Proteins co-immunoprecipitated with the small heat shock protein Hsp16.2 from Caenorhabditis elegans lysate at 20 °C [1-167 of 335]

Hsp16.2 is a heat-inducible small heat shock protein (sHsp) of C. elegans. sHsps bind unfolding proteins without using ATP. Purified recombinant Hsp16.2 was added to lysate of mixed-stage worms, held at 20 °C, and pulled down with an antiserum raised against the closely related Hsp16.48, which also recognises Hsp16.2. Controls used pre-immune serum and no added sHsp.

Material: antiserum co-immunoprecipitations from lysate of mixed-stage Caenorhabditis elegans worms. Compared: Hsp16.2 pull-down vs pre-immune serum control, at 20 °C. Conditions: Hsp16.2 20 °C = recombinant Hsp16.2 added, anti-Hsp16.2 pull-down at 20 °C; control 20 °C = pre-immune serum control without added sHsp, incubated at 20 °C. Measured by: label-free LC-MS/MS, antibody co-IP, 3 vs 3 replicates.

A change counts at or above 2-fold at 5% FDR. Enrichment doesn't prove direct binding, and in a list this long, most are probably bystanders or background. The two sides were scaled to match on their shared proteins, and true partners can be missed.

Of 1777 proteins compared, 335 were enriched.

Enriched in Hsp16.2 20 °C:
{"gene": "hsp-16.2", "accession": "P06582", "name": "Heat shock protein hsp-16.2", "fold change": "160×", "replicates agreeing": "3/3", "q": 0.002}
{"gene": "CELE_T23G11.7", "accession": "O45812", "name": "Vacuolar protein sorting-associated protein VTA1 homolog", "fold change": "49×", "replicates agreeing": "3/3", "q": "2e-05"}
{"gene": "erp-44.1", "accession": "G5EFF8", "name": "Thioredoxin domain-containing protein", "fold change": "41×", "replicates agreeing": "3/3", "q": "1e-05"}
{"gene": "CELE_F44E7.4", "accession": "Q8IA89", "name": "Insulin-degrading enzyme", "fold change": "40×", "replicates agreeing": "3/3", "q": 0.003}
{"gene": "hsp-17", "accession": "Q20660", "name": "SHSP domain-containing protein", "fold change": "39×", "replicates agreeing": "3/3", "q": "4e-05"}
{"gene": "erp-44.2", "accession": "Q17688", "name": "Endoplasmic reticulum resident protein 44.2", "fold change": "29×", "replicates agreeing": "3/3", "q": "5e-05"}
{"gene": "hpo-29", "accession": "Q8WTL6", "name": "N-alpha-acetyltransferase 16, NatA auxiliary subunit", "fold change": "26×", "replicates agreeing": "3/3", "q": "2e-05"}
{"gene": "rbc-1", "accession": "A0A4V0INT8", "name": "WD_REPEATS_REGION domain-containing protein", "fold change": "23×", "replicates agreeing": "3/3", "q": "2e-05"}
{"gene": "hsp-12.2", "accession": "P34328", "name": "Heat shock protein Hsp-12.2", "fold change": "21×", "replicates agreeing": "3/3", "q": "2e-05"}
{"gene": "acs-13", "accession": "Q9N302", "name": "AMP-binding domain-containing protein", "fold change": "19×", "replicates agreeing": "3/3", "q": 0.0001}
{"gene": "CELE_K08E3.5", "accession": "Q9XUS5", "name": "UTP--glucose-1-phosphate uridylyltransferase", "fold change": "17×", "replicates agreeing": "3/3", "q": "2e-05"}
{"gene": "abcf-3", "accession": "Q20306", "name": "ABC transporter, class F", "fold change": "13×", "replicates agreeing": "3/3", "q": 0.0001}
{"gene": "CELE_F49E2.5", "accession": "A0A4V0IJD5", "name": "Nucleolar protein 16", "fold change": "12×", "replicates agreeing": "3/3", "q": "3e-05"}
{"gene": "ubr-4", "accession": "O01808", "name": "UBR-type domain-containing protein", "fold change": "11×", "replicates agreeing": "3/3", "q": 0.0008}
{"gene": "CELE_F25G6.9", "accession": "O16928", "name": "Signal recognition particle 14 kDa protein", "fold change": "10×", "replicates agreeing": "3/3", "q": 0.002}
{"gene": "trr-1", "accession": "G5EEV2", "name": "Transcription-associated protein 1", "fold change": "10×", "replicates agreeing": "3/3", "q": 0.0003}
{"gene": "snx-6", "accession": "D9PTP5", "name": "PX domain-containing protein", "fold change": "10×", "replicates agreeing": "3/3", "q": 0.001}
{"gene": "hsp-16.1", "accession": "P34696", "name": "Heat shock protein Hsp-16.1/Hsp-16.11", "fold change": "9.7×", "replicates agreeing": "3/3", "q": "2e-05"}
{"gene": "vps-16", "accession": "Q11182", "name": "Vacuolar protein sorting-associated protein 16 homolog", "fold change": "9.1×", "replicates agreeing": "3/3", "q": 0.04}
{"gene": "emb-8", "accession": "Q09590", "name": "NADPH--cytochrome P450 reductase", "fold change": "9×", "replicates agreeing": "3/3", "q": 0.0002}
{"gene": "lars-2", "accession": "Q23511", "name": "Leucyl-tRNA synthetase", "fold change": "9×", "replicates agreeing": "3/3", "q": 0.001}
{"gene": "cra-1", "accession": "Q21986", "name": "N-terminal acetyltransferase B complex subunit NAA25 homolog", "fold change": "8.8×", "replicates agreeing": "3/3", "q": 0.0009}
{"gene": "sec-5", "accession": "Q22706", "name": "Exocyst complex component 2", "fold change": "8.7×", "replicates agreeing": "3/3", "q": 0.0002}
{"gene": "rha-2", "accession": "P34305", "name": "Putative ATP-dependent RNA helicase rha-2", "fold change": "8.7×", "replicates agreeing": "3/3", "q": 0.0005}
{"gene": "mtk-1", "accession": "O01837", "name": "Protein kinase domain-containing protein", "fold change": "8.6×", "replicates agreeing": "3/3", "q": 0.0009}
{"gene": "dsc-4", "accession": "G5ECG7", "name": "Microsomal triglyceride transfer protein homolog", "fold change": "8.4×", "replicates agreeing": "3/3", "q": 0.0002}
{"gene": "ufl-1", "accession": "Q17750", "name": "E3 UFM1-protein ligase 1 homolog", "fold change": "8.3×", "replicates agreeing": "3/3", "q": 0.006}
{"gene": "F10C2.4", "accession": "P90829", "name": "DNA polymerase delta catalytic subunit", "fold change": "8.3×", "replicates agreeing": "3/3", "q": 0.001}
{"gene": "T09B9.4", "accession": "Q09350", "name": "Uncharacterized protein T09B9.4", "fold change": "8.1×", "replicates agreeing": "3/3", "q": 0.001}
{"gene": "unc-45", "accession": "G5EG62", "name": "TPR_REGION domain-containing protein", "fold change": "7.9×", "replicates agreeing": "3/3", "q": "5e-05"}
{"gene": "mcm-6", "accession": "P34647", "name": "DNA replication licensing factor mcm-6", "fold change": "7.8×", "replicates agreeing": "3/3", "q": 0.0001}
{"gene": "soc-2", "accession": "Q22875", "name": "Leucine-rich repeat protein soc-2", "fold change": "7.6×", "replicates agreeing": "3/3", "q": 0.0002}
{"gene": "ketn-1", "accession": "V6CLP5", "name": "Kettin homolog", "fold change": "7.6×", "replicates agreeing": "3/3", "q": "3e-05"}
{"gene": "pqn-87", "accession": "K8ESL3", "name": "MATH domain-containing protein", "fold change": "7.2×", "replicates agreeing": "3/3", "q": 0.0002}
{"gene": "drh-3", "accession": "Q93413", "name": "Dicer Related Helicase", "fold change": "7.1×", "replicates agreeing": "3/3", "q": 0.0001}
{"gene": "hmp-1", "accession": "P90947", "name": "Alpha-catenin-like protein hmp-1", "fold change": "7×", "replicates agreeing": "3/3", "q": 0.0005}
{"gene": "symk-1", "accession": "O16929", "name": "SYMpleKin cleavage and polyadenylation factor", "fold change": "6.9×", "replicates agreeing": "3/3", "q": 0.02}
{"gene": "syf-1", "accession": "P91175", "name": "SYF pre-mRNA splicing factor homolog", "fold change": "6.6×", "replicates agreeing": "3/3", "q": 0.001}
{"gene": "upb-1", "accession": "Q19437", "name": "CN hydrolase domain-containing protein", "fold change": "6.3×", "replicates agreeing": "3/3", "q": 0.002}
{"gene": "dnj-19", "accession": "O16303", "name": "DNaJ domain (Prokaryotic heat shock protein)", "fold change": "6.3×", "replicates agreeing": "3/3", "q": 0.0001}
{"gene": "asp-3", "accession": "P55956", "name": "Aspartic protease 3", "fold change": "6.1×", "replicates agreeing": "3/3", "q": 0.01}
{"gene": "pod-2", "accession": "Q9GZI3", "name": "Acetyl-CoA carboxylase", "fold change": "6×", "replicates agreeing": "3/3", "q": "2e-05"}
{"gene": "cogc-3", "accession": "Q2V0X4", "name": "Component of oligomeric Golgi complex 3", "fold change": "6×", "replicates agreeing": "3/3", "q": 0.0004}
{"gene": "wapl-1", "accession": "H2L0H5", "name": "Wings apart-like protein homolog 1", "fold change": "6×", "replicates agreeing": "3/3", "q": 0.001}
{"gene": "ego-2", "accession": "G5EBN5", "name": "BRO1 domain-containing protein", "fold change": "5.8×", "replicates agreeing": "3/3", "q": 0.002}
{"gene": "CELE_Y53F4B.18", "accession": "Q9NAB7", "name": "Amidase domain-containing protein", "fold change": "5.8×", "replicates agreeing": "3/3", "q": 0.0005}
{"gene": "eel-1", "accession": "Q9GUP2", "name": "HECT-type E3 ubiquitin transferase", "fold change": "5.7×", "replicates agreeing": "3/3", "q": 0.0006}
{"gene": "gln-3", "accession": "Q9U307", "name": "Glutamine synthetase", "fold change": "5.6×", "replicates agreeing": "3/3", "q": 0.0006}
{"gene": "CELE_Y92H12A.5", "accession": "Q2AAB7", "name": "DUF2428 domain-containing protein", "fold change": "5.5×", "replicates agreeing": "3/3", "q": 0.002}
{"gene": "npp-13", "accession": "Q9BKT9", "name": "Nuclear pore protein", "fold change": "5.4×", "replicates agreeing": "3/3", "q": 0.002}
{"gene": "mcm-4", "accession": "Q95XQ8", "name": "DNA replication licensing factor mcm-4", "fold change": "5.4×", "replicates agreeing": "3/3", "q": 0.003}
{"gene": "gfm-1", "accession": "Q9XV52", "name": "Elongation factor G, mitochondrial", "fold change": "5.3×", "replicates agreeing": "3/3", "q": 0.0005}
{"gene": "hxk-2", "accession": "Q9XU15", "name": "Phosphotransferase", "fold change": "5.3×", "replicates agreeing": "3/3", "q": 0.006}
{"gene": "mix-1", "accession": "Q09591", "name": "Mitotic chromosome and X-chromosome-associated protein mix-1", "fold change": "5.3×", "replicates agreeing": "3/3", "q": 0.0009}
{"gene": "let-721", "accession": "Q11190", "name": "Electron transfer flavoprotein-ubiquinone oxidoreductase, mitochondrial", "fold change": "5.3×", "replicates agreeing": "3/3", "q": 0.006}
{"gene": "csn-6", "accession": "Q95PZ0", "name": "COP9 signalosome complex subunit 6", "fold change": "5.3×", "replicates agreeing": "3/3", "q": 0.009}
{"gene": "C45G9.5", "accession": "Q09278", "name": "Uncharacterized protein C45G9.5", "fold change": "5.2×", "replicates agreeing": "3/3", "q": 0.006}
{"gene": "aldo-1", "accession": "P54216", "name": "Fructose-bisphosphate aldolase 1", "fold change": "5.1×", "replicates agreeing": "3/3", "q": 0.02}
{"gene": "uba-2", "accession": "Q9NAN1", "name": "SUMO-activating enzyme subunit uba-2", "fold change": "5×", "replicates agreeing": "3/3", "q": "4e-05"}
{"gene": "vab-10", "accession": "A0A1N7SYR7", "name": "GAR domain-containing protein", "fold change": "5×", "replicates agreeing": "3/3", "q": 0.004}
{"gene": "hsp-25", "accession": "Q86GU1", "name": "SHSP domain-containing protein", "fold change": "5×", "replicates agreeing": "3/3", "q": 0.0004}
{"gene": "xpo-2", "accession": "Q965V4", "name": "Exportin-2", "fold change": "4.8×", "replicates agreeing": "3/3", "q": 0.003}
{"gene": "cogc-4", "accession": "Q95XZ0", "name": "Conserved oligomeric Golgi complex subunit 4", "fold change": "4.8×", "replicates agreeing": "3/3", "q": 0.01}
{"gene": "cul-1", "accession": "Q17389", "name": "Cullin-1", "fold change": "4.8×", "replicates agreeing": "3/3", "q": 0.0005}
{"gene": "mcm-3", "accession": "Q9XVR7", "name": "DNA helicase", "fold change": "4.7×", "replicates agreeing": "3/3", "q": 0.004}
{"gene": "acds-10", "accession": "O01590", "name": "ACaD (ACAD, acyl-CoA Dehydrogenase) Sequence homolog", "fold change": "4.7×", "replicates agreeing": "3/3", "q": 0.02}
{"gene": "npp-6", "accession": "P91350", "name": "Nuclear Pore complex Protein", "fold change": "4.7×", "replicates agreeing": "3/3", "q": 0.0003}
{"gene": "ckb-2", "accession": "P46559", "name": "Choline kinase B2", "fold change": "4.7×", "replicates agreeing": "3/3", "q": 0.0004}
{"gene": "rab-3", "accession": "Q94986", "name": "Ras-related protein Rab-3", "fold change": "4.6×", "replicates agreeing": "3/3", "q": 0.0009}
{"gene": "sams-1", "accession": "O17680", "name": "Probable S-adenosylmethionine synthase 1", "fold change": "4.6×", "replicates agreeing": "3/3", "q": 0.0005}
{"gene": "tbc-2", "accession": "Q23419", "name": "TBC (Tre-2/Bub2/Cdc16) domain family", "fold change": "4.6×", "replicates agreeing": "3/3", "q": 0.004}
{"gene": "mtr-4", "accession": "Q23223", "name": "mRNA transport homolog 4", "fold change": "4.5×", "replicates agreeing": "3/3", "q": 0.001}
{"gene": "ssl-1", "accession": "Q9NEL2", "name": "Helicase ssl-1", "fold change": "4.5×", "replicates agreeing": "3/3", "q": 0.0006}
{"gene": "aass-1", "accession": "O44503", "name": "Lysine ketoglutarate reductase", "fold change": "4.5×", "replicates agreeing": "3/3", "q": 0.03}
{"gene": "hpo-27", "accession": "K8ERU3", "name": "Maestro heat-like repeat-containing protein family member 1 homolog", "fold change": "4.5×", "replicates agreeing": "3/3", "q": 0.03}
{"gene": "spg-7", "accession": "Q9N3T5", "name": "AFG3-like protein spg-7", "fold change": "4.4×", "replicates agreeing": "3/3", "q": 0.0005}
{"gene": "tag-335", "accession": "A3QMC8", "name": "Mannose-1-phosphate guanylyltransferase catalytic subunit beta", "fold change": "4.4×", "replicates agreeing": "3/3", "q": 0.002}
{"gene": "cars-1", "accession": "A0A061ACL3", "name": "Cysteinyl-tRNA synthetase", "fold change": "4.3×", "replicates agreeing": "3/3", "q": 0.02}
{"gene": "unc-104", "accession": "P23678", "name": "Kinesin-like protein unc-104", "fold change": "4.3×", "replicates agreeing": "3/3", "q": 0.04}
{"gene": "lonp-1", "accession": "O44952", "name": "Lon protease homolog, mitochondrial", "fold change": "4.3×", "replicates agreeing": "3/3", "q": 0.009}
{"gene": "mccc-2", "accession": "P34385", "name": "Probable methylcrotonoyl-CoA carboxylase beta chain, mitochondrial", "fold change": "4.3×", "replicates agreeing": "3/3", "q": 0.0007}
{"gene": "metr-1", "accession": "Q09582", "name": "Probable methionine synthase", "fold change": "4.3×", "replicates agreeing": "3/3", "q": 0.0006}
{"gene": "CELE_ZK546.2", "accession": "Q23526", "name": "Disease resistance R13L4/SHOC-2-like LRR domain-containing protein", "fold change": "4.3×", "replicates agreeing": "3/3", "q": 0.0008}
{"gene": "dnc-1", "accession": "Q23542", "name": "Dynactin subunit 1", "fold change": "4.2×", "replicates agreeing": "3/3", "q": 0.001}
{"gene": "imb-1", "accession": "Q9BIB8", "name": "Importin N-terminal domain-containing protein", "fold change": "4.2×", "replicates agreeing": "3/3", "q": 0.01}
{"gene": "K02F3.2", "accession": "Q21153", "name": "Probable calcium-binding mitochondrial carrier K02F3.2", "fold change": "4.2×", "replicates agreeing": "3/3", "q": 0.0005}
{"gene": "tin-44", "accession": "O02161", "name": "Probable mitochondrial import inner membrane translocase subunit tin-44", "fold change": "4.1×", "replicates agreeing": "3/3", "q": 0.0003}
{"gene": "let-711", "accession": "Q20937", "name": "CCR4-NOT transcription complex subunit let-711", "fold change": "4.1×", "replicates agreeing": "3/3", "q": 0.006}
{"gene": "mop-25.1", "accession": "Q21643", "name": "MO25 (MOuse embryo scaffolding Protein) homolog", "fold change": "4.1×", "replicates agreeing": "3/3", "q": 0.01}

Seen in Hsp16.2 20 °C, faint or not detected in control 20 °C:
{"gene": "C01B4.6", "protein id": "G5ECR6", "description": "Aldose 1-epimerase", "replicates detected": "3/3"}
{"gene": "pid-3", "protein id": "O76616", "description": "Protein pid-3", "replicates detected": "3/3"}
{"gene": "spe-15", "protein id": "Q9TZI9", "description": "Myosin motor domain-containing protein", "replicates detected": "3/3"}
{"gene": "stl-1", "protein id": "H2FLJ1", "description": "Stomatin-like protein stl-1", "replicates detected": "3/3"}
{"gene": "skih-2", "protein id": "Q19103", "description": "SKI (Yeast SuperKIller) Helicase homolog", "replicates detected": "3/3"}
{"gene": "CELE_Y54H5A.2", "protein id": "Q9BL64", "description": "Protein HGH1 homolog", "replicates detected": "3/3"}
{"gene": "ttc-37", "protein id": "Q9BKR2", "description": "TeTratriCopeptide repeat domain protein related", "replicates detected": "3/3"}
{"gene": "gsa-1", "protein id": "Q7KPV0", "description": "G protein, Subunit Alpha", "replicates detected": "3/3"}
{"gene": "lin-35", "protein id": "G5EDT1", "description": "Retinoblastoma-like protein homolog lin-35", "replicates detected": "3/3"}
{"gene": "CELE_F55F10.1", "protein id": "L8E6W9", "description": "Midasin", "replicates detected": "3/3"}
{"gene": "grd-3", "protein id": "Q9TYW7", "description": "Ground-like domain-containing protein", "replicates detected": "3/3"}
{"gene": "farl-11", "protein id": "Q19300", "description": "DUF3402 domain-containing protein", "replicates detected": "3/3"}
{"gene": "npp-7", "protein id": "P91457", "description": "Nuclear Pore complex Protein", "replicates detected": "3/3"}
{"gene": "let-413", "protein id": "O61967", "description": "Protein Scribble homolog let-413", "replicates detected": "3/3"}
{"gene": "sahd-1", "protein id": "Q09374", "description": "Deoxynucleoside triphosphate triphosphohydrolase sahd-1", "replicates detected": "3/3"}
{"gene": "hsp-12.1", "protein id": "O01263", "description": "SHSP domain-containing protein", "replicates detected": "3/3"}
{"gene": "trpp-8", "protein id": "Q9BI63", "description": "Trafficking protein particle complex subunit 8", "replicates detected": "3/3"}
{"gene": "pfkb-1.1", "protein id": "Q9N590", "description": "6-phosphofructo-2-kinase", "replicates detected": "3/3"}
{"gene": "C34B2.8", "protein id": "O44955", "description": "Complex I-B16.6", "replicates detected": "3/3"}
{"gene": "xpo-3", "protein id": "Q9GYQ7", "description": "Exportin-T", "replicates detected": "3/3"}
{"gene": "CELE_T24B8.7", "protein id": "N1NVC2", "description": "Ubiquitin carboxyl-terminal hydrolase", "replicates detected": "3/3"}
{"gene": "upp-1", "protein id": "Q23588", "description": "Uridine and thymidine phosphorylase", "replicates detected": "3/3"}
{"gene": "klp-12", "protein id": "G5EGS3", "description": "Kinesin-like protein klp-12", "replicates detected": "3/3"}
{"gene": "ncbp-2", "protein id": "Q93594", "description": "Nuclear cap-binding protein subunit 2", "replicates detected": "3/3"}
{"gene": "dpy-28", "protein id": "Q9U2M1", "description": "Condensin complex subunit 1", "replicates detected": "3/3"}
{"gene": "wdfy-3", "protein id": "G5EFJ7", "description": "WD40 and FYVE domain protein", "replicates detected": "3/3"}
{"gene": "pdhk-2", "protein id": "Q02332", "description": "Probable [pyruvate dehydrogenase (acetyl-transferring)] kinase, mitochondrial", "replicates detected": "3/3"}
{"gene": "CELE_M05D6.2", "protein id": "G5ECL1", "description": "T-complex protein 11-like protein 1", "replicates detected": "3/3"}
{"gene": "CELE_Y9C9A.8", "protein id": "Q9N2T3", "description": "F-box domain-containing protein", "replicates detected": "3/3"}
{"gene": "CELE_Y79H2A.3", "protein id": "Q9U1R8", "description": "C2H2-type domain-containing protein", "replicates detected": "3/3"}
{"gene": "gck-4", "protein id": "O17566", "description": "Protein kinase domain-containing protein", "replicates detected": "3/3"}
{"gene": "hsp-16.41", "protein id": "P06581", "description": "Heat shock protein Hsp-16.41", "replicates detected": "3/3"}
{"gene": "atg-7", "protein id": "G5EBK4", "description": "Ubiquitin-like modifier-activating enzyme ATG7", "replicates detected": "3/3"}
{"gene": "lst-4", "protein id": "Q8I4E2", "description": "Sorting nexin lst-4", "replicates detected": "3/3"}
{"gene": "rict-1", "protein id": "G5EFK2", "description": "RICTOR_V domain-containing protein", "replicates detected": "3/3"}
{"gene": "lsy-22", "protein id": "A7LPI4", "description": "STI1 domain-containing protein", "replicates detected": "3/3"}
{"gene": "CELE_F11D5.1", "protein id": "Q95ZV5", "description": "Expressed conserved protein", "replicates detected": "3/3"}
{"gene": "tost-1", "protein id": "Q18490", "description": "Protein tost-1", "replicates detected": "3/3"}
{"gene": "cdc-48.3", "protein id": "Q21222", "description": "ATPase family protein 2 homolog", "replicates detected": "3/3"}
{"gene": "CELE_T10B10.3", "protein id": "Q22368", "description": "RUN domain-containing protein", "replicates detected": "3/3"}
{"gene": "Y92H12BL.1", "protein id": "Q8MXQ7", "description": "Threonylcarbamoyladenosine tRNA methylthiotransferase", "replicates detected": "3/3"}
{"gene": "R107.2", "protein id": "P32740", "description": "ATP-dependent (S)-NAD(P)H-hydrate dehydratase", "replicates detected": "3/3"}
{"gene": "otub-1", "protein id": "Q9XVR6", "description": "Ubiquitin thioesterase otubain-like", "replicates detected": "3/3"}
{"gene": "hcp-6", "protein id": "Q95Y84", "description": "Condensin-2 complex subunit hcp-6", "replicates detected": "3/3"}
{"gene": "mlc-1", "protein id": "P19625", "description": "Myosin regulatory light chain 1", "replicates detected": "3/3"}
{"gene": "set-18", "protein id": "Q8I4F7", "description": "Histone-lysine N-methyltransferase set-18", "replicates detected": "3/3"}
{"gene": "atg-16.2", "protein id": "Q09406", "description": "Autophagic-related protein 16.2", "replicates detected": "3/3"}
{"gene": "rbx-1", "protein id": "Q23457", "description": "RING-box protein 1", "replicates detected": "3/3"}
{"gene": "cnb-1", "protein id": "G5EDN6", "description": "Protein phosphatase 2B regulatory subunit cnb-1", "replicates detected": "3/3"}
{"gene": "wah-1", "protein id": "Q9U229", "description": "Worm AIF (Apoptosis inducing factor) Homolog", "replicates detected": "3/3"}
{"gene": "F44B9.2", "protein id": "P34423", "description": "Uncharacterized protein F44B9.2", "replicates detected": "3/3"}
{"gene": "CELE_T24H7.9", "protein id": "Q7JPE4", "description": "GyrI-like domain-containing protein", "replicates detected": "3/3"}
{"gene": "exoc-7", "protein id": "P91149", "description": "Exocyst complex component 7", "replicates detected": "3/3"}
{"gene": "tbc-11", "protein id": "H2KZZ6", "description": "Rab GTPase-activating protein tbc-11", "replicates detected": "3/3"}
{"gene": "rad-50", "protein id": "O44199", "description": "DNA repair protein rad-50", "replicates detected": "3/3"}
{"gene": "CELE_K07A12.4", "protein id": "Q564V6", "description": "Tr-type G domain-containing protein", "replicates detected": "3/3"}
{"gene": "CELE_F21C10.10", "protein id": "Q19660", "description": "3-hydroxyacyl-CoA dehydrogenase NAD binding domain-containing protein", "replicates detected": "3/3"}
{"gene": "acs-1", "protein id": "Q5TKA3", "description": "Fatty Acid CoA Synthetase family", "replicates detected": "3/3"}
{"gene": "CELE_F21C10.9", "protein id": "Q19661", "description": "N-acetyltransferase domain-containing protein", "replicates detected": "3/3"}
{"gene": "dhs-1", "protein id": "P91013", "description": "DeHydrogenases, Short chain", "replicates detected": "3/3"}
{"gene": "rbg-2", "protein id": "Q22670", "description": "Rab3 GTPase-activating protein regulatory subunit", "replicates detected": "3/3"}
{"gene": "hpo-31", "protein id": "Q93795", "description": "CCA tRNA nucleotidyltransferase 1, mitochondrial", "replicates detected": "3/3"}
{"gene": "CELE_F25E5.5", "protein id": "O76651", "description": "F-box domain-containing protein", "replicates detected": "3/3"}
{"gene": "dnj-10", "protein id": "Q8TA83", "description": "DnaJ homolog dnj-10", "replicates detected": "3/3"}
{"gene": "hxk-3", "protein id": "Q9N4A5", "description": "Phosphotransferase", "replicates detected": "3/3"}
{"gene": "yop-1", "protein id": "Q9N4G8", "description": "Receptor expression-enhancing protein", "replicates detected": "3/3"}
{"gene": "rhgf-1", "protein id": "G5EFE1", "description": "RHo Guanine nucleotide exchange Factor", "replicates detected": "3/3"}
{"gene": "erh-2", "protein id": "Q20057", "description": "Enhancer of rudimentary homolog 2", "replicates detected": "3/3"}
{"gene": "ufd-3", "protein id": "G5EES6", "description": "Ubiquitin fusion degradation protein 3 homolog", "replicates detected": "3/3"}
{"gene": "tns-1", "protein id": "H2L045", "description": "Tensin homolog", "replicates detected": "3/3"}
{"gene": "epg-7", "protein id": "Q22342", "description": "ATG11 domain-containing protein", "replicates detected": "3/3"}
{"gene": "vars-1", "protein id": "Q23360", "description": "Valyl-tRNA synthetase", "replicates detected": "3/3"}
{"gene": "rbg-1", "protein id": "Q93538", "description": "Rab3 GTPase-activating protein catalytic subunit", "replicates detected": "3/3"}
{"gene": "dcr-1", "protein id": "P34529", "description": "Endoribonuclease dcr-1", "replicates detected": "3/3"}
{"gene": "CELE_T14B4.1", "protein id": "Q22484", "description": "SpoU_methylase domain-containing protein", "replicates detected": "3/3"}
{"gene": "ufd-2", "protein id": "Q09349", "description": "Ubiquitin conjugation factor E4 ufd-2", "replicates detected": "3/3"}
{"gene": "sek-1", "protein id": "G5EDF7", "description": "Dual specificity mitogen-activated protein kinase kinase sek-1", "replicates detected": "3/3"}
{"gene": "CELE_H14E04.2", "protein id": "H2L0A4", "description": "Winged helix-turn-helix domain-containing protein", "replicates detected": "3/3"}

Other sHsps are co-enriched, among them Hsp-17, Hsp-12.2 and Hsp-16.1, consistent with mixed sHsp oligomers. Because the antiserum was raised against Hsp16.48, endogenous Hsp16 family members may also have been captured directly. Two ER thioredoxin-family proteins, ERP-44.1 and ERP-44.2, rank near the top; in a detergent lysate, compartment boundaries no longer apply.